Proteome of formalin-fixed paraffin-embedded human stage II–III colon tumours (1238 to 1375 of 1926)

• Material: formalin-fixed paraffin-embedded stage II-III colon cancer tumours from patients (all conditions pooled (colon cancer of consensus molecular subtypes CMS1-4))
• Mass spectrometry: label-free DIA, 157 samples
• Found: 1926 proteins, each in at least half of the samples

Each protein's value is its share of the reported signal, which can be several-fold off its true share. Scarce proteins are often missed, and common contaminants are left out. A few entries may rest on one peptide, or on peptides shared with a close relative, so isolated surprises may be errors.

1238. ACAT2 – Acetyl-CoA acetyltransferase, cytosolic [spQ9BWD1THIC_HUMAN] [90 ppm, detected in 131 of 157]
1239. NASP – Nuclear autoantigenic sperm protein [spP49321NASP_HUMAN] [90 ppm, detected in 144 of 157]
1240. FLOT1 – Flotillin-1 [spO75955FLOT1_HUMAN] [89 ppm, detected in 148 of 157]
1241. PGM2 – Phosphoglucomutase-2 [spQ96G03PGM2_HUMAN] [89 ppm, detected in 118 of 157]
1242. NOMO3 – Nodal modulator 3 [spP69849NOMO3_HUMAN] [89 ppm, detected in 117 of 157]
1243. CASP7 – Caspase-7 [spP55210CASP7_HUMAN] [89 ppm, detected in 125 of 157]
1244. STX12 – Syntaxin-12 [spQ86Y82STX12_HUMAN] [88 ppm, detected in 116 of 157]
1245. SLC25A24 – Calcium-binding mitochondrial carrier protein SCaMC-1 [spQ6NUK1SCMC1_HUMAN] [88 ppm, detected in 110 of 157]
1246. TRIP10 – Cdc42-interacting protein 4 [spQ15642CIP4_HUMAN] [88 ppm, detected in 140 of 157]
1247. RAB10 – Ras-related protein Rab-10 [spP61026RAB10_HUMAN] [88 ppm, detected in 138 of 157]
1248. EEF1E1 – Eukaryotic translation elongation factor 1 epsilon-1 [spO43324MCA3_HUMAN] [87 ppm, detected in 150 of 157]
1249. CSDE1 – Cold shock domain-containing protein E1 [spO75534CSDE1_HUMAN] [87 ppm, detected in 128 of 157]
1250. NANS – Sialic acid synthase [spQ9NR45SIAS_HUMAN] [87 ppm, detected in 119 of 157]
1251. FAM114A1 – Protein NOXP20 [spQ8IWE2NXP20_HUMAN] [87 ppm, detected in 142 of 157]
1252. GPX3 – Glutathione peroxidase 3 [spP22352GPX3_HUMAN] [87 ppm, detected in 135 of 157]
1253. SAMHD1 – Deoxynucleoside triphosphate triphosphohydrolase SAMHD1 [spQ9Y3Z3SAMH1_HUMAN] [86 ppm, detected in 140 of 157]
1254. CAV1 – Caveolin-1 [spQ03135CAV1_HUMAN] [86 ppm, detected in 134 of 157]
1255. FKBP10 – Peptidyl-prolyl cis-trans isomerase FKBP10 [spQ96AY3FKB10_HUMAN] [86 ppm, detected in 90 of 157]
1256. SMARCD2 – SWI/SNF-related matrix-associated actin-dependent regulator of chromatin subfamily D member 2 [spQ92925SMRD2_HUMAN] [86 ppm, detected in 137 of 157]
1257. EIF3B – Eukaryotic translation initiation factor 3 subunit B [spP55884EIF3B_HUMAN] [86 ppm, detected in 141 of 157]
1258. IGLV3-21 – Immunoglobulin lambda variable 3-21 [spP80748LV321_HUMAN] [86 ppm, detected in 103 of 157]
1259. APOB – Apolipoprotein B-100 [spP04114APOB_HUMAN] [86 ppm, detected in 144 of 157]
1260. SNX1 – Sorting nexin-1 [spQ13596SNX1_HUMAN] [85 ppm, detected in 127 of 157]
1261. COMP – Cartilage oligomeric matrix protein [spP49747COMP_HUMAN] [85 ppm, detected in 128 of 157]
1262. NUDT19 – Nucleoside diphosphate-linked moiety X motif 19 [spA8MXV4NUD19_HUMAN] [85 ppm, detected in 120 of 157]
1263. RPS15 – 40S ribosomal protein S15 [spP62841RS15_HUMAN] [85 ppm, detected in 118 of 157]
1264. CARMIL1 – F-actin-uncapping protein LRRC16A [spQ5VZK9CARL1_HUMAN] [85 ppm, detected in 107 of 157]
1265. FARSB – Phenylalanine--tRNA ligase beta subunit [spQ9NSD9SYFB_HUMAN] [85 ppm, detected in 150 of 157]
1266. TMED9 – Transmembrane emp24 domain-containing protein 9 [spQ9BVK6TMED9_HUMAN] [84 ppm, detected in 104 of 157]
1267. STK4 – Serine/threonine-protein kinase 4 [spQ13043STK4_HUMAN] [84 ppm, detected in 119 of 157]
1268. TRAPPC1 – Trafficking protein particle complex subunit 1 [spQ9Y5R8TPPC1_HUMAN] [84 ppm, detected in 129 of 157]
1269. GLIPR2 – Golgi-associated plant pathogenesis-related protein 1 [spQ9H4G4GAPR1_HUMAN] [84 ppm, detected in 150 of 157]
1270. SMARCB1 – SWI/SNF-related matrix-associated actin-dependent regulator of chromatin subfamily B member 1 [spQ12824SNF5_HUMAN] [84 ppm, detected in 99 of 157]
1271. U2AF2 – Splicing factor U2AF 65 kDa subunit [spP26368U2AF2_HUMAN] [84 ppm, detected in 155 of 157]
1272. GAA – Lysosomal alpha-glucosidase [spP10253LYAG_HUMAN] [84 ppm, detected in 141 of 157]
1273. GCA – Grancalcin [spP28676GRAN_HUMAN] [83 ppm, detected in 136 of 157]
1274. RPS17 – 40S ribosomal protein S17 [spP08708RS17_HUMAN] [83 ppm, detected in 151 of 157]
1275. POR – NADPH--cytochrome P450 reductase [spP16435NCPR_HUMAN] [83 ppm, detected in 128 of 157]
1276. IMMT – MICOS complex subunit MIC60 [spQ16891MIC60_HUMAN] [83 ppm, detected in 129 of 157]
1277. CACNA2D1 – Voltage-dependent calcium channel subunit alpha-2/delta-1 [spP54289CA2D1_HUMAN] [83 ppm, detected in 127 of 157]
1278. RUVBL1 – RuvB-like 1 [spQ9Y265RUVB1_HUMAN] [83 ppm, detected in 142 of 157]
1279. CC2D1A – Coiled-coil and C2 domain-containing protein 1A [spQ6P1N0C2D1A_HUMAN] [82 ppm, detected in 147 of 157]
1280. SORBS3 – Vinexin [spO60504VINEX_HUMAN] [82 ppm, detected in 113 of 157]
1281. CCDC6 – Coiled-coil domain-containing protein 6 [spQ16204CCDC6_HUMAN] [82 ppm, detected in 141 of 157]
1282. RBFOX3 – RNA binding protein fox-1 homolog 3 [spA6NFN3RFOX3_HUMAN] [82 ppm, detected in 133 of 157]
1283. RNPEP – Aminopeptidase B [spQ9H4A4AMPB_HUMAN] [82 ppm, detected in 149 of 157]
1284. CMA1 – Chymase [spP23946CMA1_HUMAN] [82 ppm, detected in 121 of 157]
1285. CTBP1 – C-terminal-binding protein 1 [spQ13363CTBP1_HUMAN] [82 ppm, detected in 105 of 157]
1286. SARG – Specifically androgen-regulated gene protein [spQ9BW04SARG_HUMAN] [82 ppm, detected in 115 of 157]
1287. LTBP2 – Latent-transforming growth factor beta-binding protein 2 [spQ14767LTBP2_HUMAN] [82 ppm, detected in 109 of 157]
1288. ECH1 – Delta(3,5)-Delta(2,4)-dienoyl-CoA isomerase, mitochondrial [spQ13011ECH1_HUMAN] [82 ppm, detected in 134 of 157]
1289. GNB1 – Guanine nucleotide-binding protein G(I)/G(S)/G(T) subunit beta-1 [spP62873GBB1_HUMAN] [81 ppm, detected in 124 of 157]
1290. RAB5C – Ras-related protein Rab-5C [spP51148RAB5C_HUMAN] [81 ppm, detected in 148 of 157]
1291. FABP3 – Fatty acid-binding protein, heart [spP05413FABPH_HUMAN] [81 ppm, detected in 118 of 157]
1292. CHMP4A – Charged multivesicular body protein 4a [spQ9BY43CHM4A_HUMAN] [81 ppm, detected in 119 of 157]
1293. BAG3 – BAG family molecular chaperone regulator 3 [spO95817BAG3_HUMAN] [80 ppm]
1294. SEPHS2 – Selenide, water dikinase 2 [spQ99611SPS2_HUMAN] [80 ppm, detected in 122 of 157]
1295. PLD3 – 5'-3' exonuclease PLD3 [spQ8IV08PLD3_HUMAN] [80 ppm, detected in 127 of 157]
1296. IGHG4 – Immunoglobulin heavy constant gamma 4 [spP01861IGHG4_HUMAN] [80 ppm, detected in 114 of 157]
1297. TBC1D10B – TBC1 domain family member 10B [spQ4KMP7TB10B_HUMAN] [80 ppm, detected in 126 of 157]
1298. DTD1 – D-aminoacyl-tRNA deacylase 1 [spQ8TEA8DTD1_HUMAN] [80 ppm, detected in 132 of 157]
1299. PFAS – Phosphoribosylformylglycinamidine synthase [spO15067PUR4_HUMAN] [80 ppm, detected in 132 of 157]
1300. DCXR – L-xylulose reductase [spQ7Z4W1DCXR_HUMAN] [80 ppm, detected in 139 of 157]
1301. IGHV3-66 – Immunoglobulin heavy variable 3-66 [spA0A0C4DH42HV366_HUMAN] [80 ppm, detected in 144 of 157]
1302. TARDBP – TAR DNA-binding protein 43 [spQ13148TADBP_HUMAN] [80 ppm, detected in 144 of 157]
1303. PDHA1 – Pyruvate dehydrogenase E1 component subunit alpha, somatic form, mitochondrial [spP08559ODPA_HUMAN] [79 ppm, detected in 139 of 157]
1304. CAPNS1 – Calpain small subunit 1 [spP04632CPNS1_HUMAN] [79 ppm, detected in 151 of 157]
1305. SYNCRIP – Heterogeneous nuclear ribonucleoprotein Q [spO60506HNRPQ_HUMAN] [79 ppm, detected in 139 of 157]
1306. PTPN11 – Tyrosine-protein phosphatase non-receptor type 11 [spQ06124PTN11_HUMAN] [79 ppm, detected in 140 of 157]
1307. B2M – Beta-2-microglobulin [spP61769B2MG_HUMAN] [79 ppm, detected in 131 of 157]
1308. RCN1 – Reticulocalbin-1 [spQ15293RCN1_HUMAN] [79 ppm, detected in 141 of 157]
1309. EPHX1 – Epoxide hydrolase 1 [spP07099HYEP_HUMAN] [79 ppm, detected in 142 of 157]
1310. MMP9 – Matrix metalloproteinase-9 [spP14780MMP9_HUMAN] [79 ppm, detected in 135 of 157]
1311. WAS – Wiskott-Aldrich syndrome protein [spP42768WASP_HUMAN] [79 ppm, detected in 116 of 157]
1312. EIF3D – Eukaryotic translation initiation factor 3 subunit D [spO15371EIF3D_HUMAN] [79 ppm, detected in 104 of 157]
1313. PSMC1 – 26S proteasome regulatory subunit 4 [spP62191PRS4_HUMAN] [79 ppm, detected in 126 of 157]
1314. UGGT1 – UDP-glucose:glycoprotein glucosyltransferase 1 [spQ9NYU2UGGG1_HUMAN] [79 ppm, detected in 126 of 157]
1315. POLR2A – DNA-directed RNA polymerase II subunit RPB1 [spP24928RPB1_HUMAN] [78 ppm, detected in 137 of 157]
1316. SEPTIN2 – Septin-2 [spQ15019SEPT2_HUMAN] [78 ppm, detected in 147 of 157]
1317. DCTN1 – Dynactin subunit 1 [spQ14203DCTN1_HUMAN] [78 ppm, detected in 149 of 157]
1318. POLE3 – DNA polymerase epsilon subunit 3 [spQ9NRF9DPOE3_HUMAN] [78 ppm, detected in 130 of 157]
1319. UQCRQ – Cytochrome b-c1 complex subunit 8 [spO14949QCR8_HUMAN] [78 ppm, detected in 133 of 157]
1320. IL4I1 – L-amino-acid oxidase [spQ96RQ9OXLA_HUMAN] [78 ppm, detected in 127 of 157]
1321. RAB1B – Ras-related protein Rab-1B [spQ9H0U4RAB1B_HUMAN] [78 ppm, detected in 147 of 157]
1322. PRDX3 – Thioredoxin-dependent peroxide reductase, mitochondrial [spP30048PRDX3_HUMAN] [78 ppm, detected in 121 of 157]
1323. HINT2 – Histidine triad nucleotide-binding protein 2, mitochondrial [spQ9BX68HINT2_HUMAN] [78 ppm, detected in 105 of 157]
1324. PEPD – Xaa-Pro dipeptidase [spP12955PEPD_HUMAN] [78 ppm, detected in 138 of 157]
1325. SARS1 – Serine--tRNA ligase, cytoplasmic [spP49591SYSC_HUMAN] [78 ppm, detected in 156 of 157]
1326. GGT3P – Putative glutathione hydrolase 3 proenzyme [spA6NGU5GGT3_HUMAN] [77 ppm, detected in 116 of 157]
1327. NARS1 – Asparagine--tRNA ligase, cytoplasmic [spO43776SYNC_HUMAN] [77 ppm, detected in 110 of 157]
1328. S100A8 – Protein S100-A8 [spP05109S10A8_HUMAN] [77 ppm, detected in 146 of 157]
1329. ST13 – Hsc70-interacting protein [spP50502F10A1_HUMAN] [76 ppm, detected in 127 of 157]
1330. GUK1 – Guanylate kinase [spQ16774KGUA_HUMAN] [76 ppm, detected in 127 of 157]
1331. DERA – Deoxyribose-phosphate aldolase [spQ9Y315DEOC_HUMAN] [76 ppm, detected in 108 of 157]
1332. SELENOH – Selenoprotein H [spQ8IZQ5SELH_HUMAN] [76 ppm, detected in 141 of 157]
1333. UBA2 – SUMO-activating enzyme subunit 2 [spQ9UBT2SAE2_HUMAN] [76 ppm, detected in 147 of 157]
1334. GTF2F1 – General transcription factor IIF subunit 1 [spP35269T2FA_HUMAN] [76 ppm, detected in 120 of 157]
1335. ILK – Integrin-linked protein kinase [spQ13418ILK_HUMAN] [75 ppm, detected in 145 of 157]
1336. DMBT1 – Deleted in malignant brain tumors 1 protein [spQ9UGM3DMBT1_HUMAN] [75 ppm, detected in 80 of 157]
1337. EHD1 – EH domain-containing protein 1 [spQ9H4M9EHD1_HUMAN] [74 ppm, detected in 118 of 157]
1338. COL5A1 – Collagen alpha-1(V) chain [spP20908CO5A1_HUMAN] [74 ppm, detected in 136 of 157]
1339. COL15A1 – Collagen alpha-1(XV) chain [spP39059COFA1_HUMAN] [74 ppm, detected in 125 of 157]
1340. ARF3 – ADP-ribosylation factor 3 [spP61204ARF3_HUMAN] [74 ppm, detected in 95 of 157]
1341. LAMB1 – Laminin subunit beta-1 [spP07942LAMB1_HUMAN] [73 ppm, detected in 131 of 157]
1342. NDUFV2 – NADH dehydrogenase [ubiquinone] flavoprotein 2, mitochondrial [spP19404NDUV2_HUMAN] [73 ppm, detected in 123 of 157]
1343. IGF2BP2 – Insulin-like growth factor 2 mRNA-binding protein 2 [spQ9Y6M1IF2B2_HUMAN] [73 ppm, detected in 117 of 157]
1344. GFM1 – Elongation factor G, mitochondrial [spQ96RP9EFGM_HUMAN] [73 ppm, detected in 107 of 157]
1345. SLC1A5 – Neutral amino acid transporter B(0) [spQ15758AAAT_HUMAN] [73 ppm, detected in 134 of 157]
1346. NELFA – Negative elongation factor A [spQ9H3P2NELFA_HUMAN] [72 ppm, detected in 123 of 157]
1347. ZPR1 – Zinc finger protein ZPR1 [spO75312ZPR1_HUMAN] [72 ppm, detected in 132 of 157]
1348. PLOD1 – Procollagen-lysine,2-oxoglutarate 5-dioxygenase 1 [spQ02809PLOD1_HUMAN] [72 ppm, detected in 95 of 157]
1349. COL21A1 – Collagen alpha-1(XXI) chain [spQ96P44COLA1_HUMAN] [72 ppm, detected in 79 of 157]
1350. PSMC2 – 26S proteasome regulatory subunit 7 [spP35998PRS7_HUMAN] [72 ppm, detected in 127 of 157]
1351. EIF3K – Eukaryotic translation initiation factor 3 subunit K [spQ9UBQ5EIF3K_HUMAN] [72 ppm, detected in 110 of 157]
1352. PSMD11 – 26S proteasome non-ATPase regulatory subunit 11 [spO00231PSD11_HUMAN] [71 ppm, detected in 142 of 157]
1353. CYB5R3 – NADH-cytochrome b5 reductase 3 [spP00387NB5R3_HUMAN] [71 ppm, detected in 134 of 157]
1354. GYG1 – Glycogenin-1 [spP46976GLYG_HUMAN] [71 ppm, detected in 138 of 157]
1355. TCEA1 – Transcription elongation factor A protein 1 [spP23193TCEA1_HUMAN] [71 ppm, detected in 107 of 157]
1356. RPS27 – 40S ribosomal protein S27 [spP42677RS27_HUMAN] [71 ppm, detected in 146 of 157]
1357. NCOA5 – Nuclear receptor coactivator 5 [spQ9HCD5NCOA5_HUMAN] [71 ppm, detected in 124 of 157]
1358. UBXN1 – UBX domain-containing protein 1 [spQ04323UBXN1_HUMAN] [71 ppm, detected in 135 of 157]
1359. SMARCC1 – SWI/SNF complex subunit SMARCC1 [spQ92922SMRC1_HUMAN] [71 ppm, detected in 131 of 157]
1360. HNRNPAB – Heterogeneous nuclear ribonucleoprotein A/B [spQ99729ROAA_HUMAN] [70 ppm, detected in 153 of 157]
1361. MRC2 – C-type mannose receptor 2 [spQ9UBG0MRC2_HUMAN] [70 ppm, detected in 134 of 157]
1362. CHTOP – Chromatin target of PRMT1 protein [spQ9Y3Y2CHTOP_HUMAN] [70 ppm, detected in 137 of 157]
1363. UFL1 – E3 UFM1-protein ligase 1 [spO94874UFL1_HUMAN] [70 ppm, detected in 91 of 157]
1364. ABI1 – Abl interactor 1 [spQ8IZP0ABI1_HUMAN] [70 ppm, detected in 136 of 157]
1365. SLC25A6 – ADP/ATP translocase 3 [spP12236ADT3_HUMAN] [69 ppm, detected in 131 of 157]
1366. CYB5B – Cytochrome b5 type B [spO43169CYB5B_HUMAN] [69 ppm, detected in 133 of 157]
1367. GARS1 – Glycine--tRNA ligase [spP41250GARS_HUMAN] [69 ppm, detected in 114 of 157]
1368. ADAR – Double-stranded RNA-specific adenosine deaminase [spP55265DSRAD_HUMAN] [69 ppm, detected in 134 of 157]
1369. ASPN – Asporin [spQ9BXN1ASPN_HUMAN] [69 ppm, detected in 138 of 157]
1370. ATP1B1 – Sodium/potassium-transporting ATPase subunit beta-1 [spP05026AT1B1_HUMAN] [69 ppm, detected in 97 of 157]
1371. SF3B5 – Splicing factor 3B subunit 5 [spQ9BWJ5SF3B5_HUMAN] [69 ppm, detected in 117 of 157]
1372. HSPA4 – Heat shock 70 kDa protein 4 [spP34932HSP74_HUMAN] [69 ppm, detected in 124 of 157]
1373. CAD – CAD protein [spP27708PYR1_HUMAN] [69 ppm, detected in 148 of 157]
1374. SNX18 – Sorting nexin-18 [spQ96RF0SNX18_HUMAN] [69 ppm, detected in 115 of 157]
1375. PM20D2 – Peptidase M20 domain-containing protein 2 [spQ8IYS1P20D2_HUMAN] [69 ppm, detected in 90 of 157]